== Proteins co-purifying with GFP-podocalyxin from human PC3 cells sorted for high surface podocalyxin, versus GFP alone ==

Podocalyxin (PODXL) is a glycocalyx sialomucin whose presence at the cell surface, rather than its total amount, is linked to invasive behaviour of prostate cancer cells. PC3 cells expressing GFP-tagged PODXL were sorted for high surface levels of the protein and SILAC-labelled alongside cells expressing GFP alone. GFP-Trap pull-downs from the two were compared by mass spectrometry to identify partners of surface-localised PODXL.

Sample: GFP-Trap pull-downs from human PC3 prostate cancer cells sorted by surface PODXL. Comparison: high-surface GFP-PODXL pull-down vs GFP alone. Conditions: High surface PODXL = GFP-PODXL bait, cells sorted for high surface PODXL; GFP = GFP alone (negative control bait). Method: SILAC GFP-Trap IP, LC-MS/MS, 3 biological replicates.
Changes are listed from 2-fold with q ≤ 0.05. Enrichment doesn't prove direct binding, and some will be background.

Of 451 proteins tested, 19 were enriched.

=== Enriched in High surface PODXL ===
* NHERF2, Na(+)/H(+) exchange regulatory cofactor NHE-RF2; 58-fold, 3/3 agree
* PODXL, Podocalyxin; 37-fold, 3/3 agree
* NHERF1, Na(+)/H(+) exchange regulatory cofactor NHE-RF1; 20-fold, 3/3 agree
* CLU, Clusterin; 14-fold, 2/2 agree
* PHB2, Prohibitin-2; 4-fold, 3/3 agree
* PHB1, Prohibitin 1; 3.9-fold, 3/3 agree
* LGALS3, Galectin-3; 3.5-fold, 2/2 agree
* ANPEP, Aminopeptidase N; 3.4-fold, 3/3 agree
* LGALS3BP, Galectin-3-binding protein; 2.9-fold, 2/2 agree
* VDAC2, Non-selective voltage-gated ion channel VDAC2; 2.8-fold, 3/3 agree
* CANX, Calnexin; 2.7-fold, 3/3 agree
* LGALS1, Galectin-1; 2.7-fold, 3/3 agree
* JAGN1, Protein jagunal homolog 1; 2.7-fold, 2/2 agree
* ZMPSTE24, CAAX prenyl protease 1 homolog; 2.6-fold, 2/2 agree
* TMX1, Thioredoxin-related transmembrane protein 1; 2.4-fold, 3/3 agree
* DHCR7, 7-dehydrocholesterol reductase; 2.3-fold, 3/3 agree
* VDAC1, Non-selective voltage-gated ion channel VDAC1; 2.2-fold, 3/3 agree
* TMEM205, Transmembrane protein 205; 2.1-fold, 3/3 agree
* DHRS7, Dehydrogenase/reductase SDR family member 7; 2-fold, 3/3 agree

Along with the PDZ scaffolds NHERF1 and NHERF2, several glycan-binding or glycan-related proteins co-purify: galectin-3, galectin-1 and galectin-3-binding protein. This fits PODXL being a heavily sialylated mucin that galectins can bind. Prohibitins and VDAC channels are mitochondrial and often co-purify nonspecifically in membrane pull-downs, so their enrichment should be read with caution.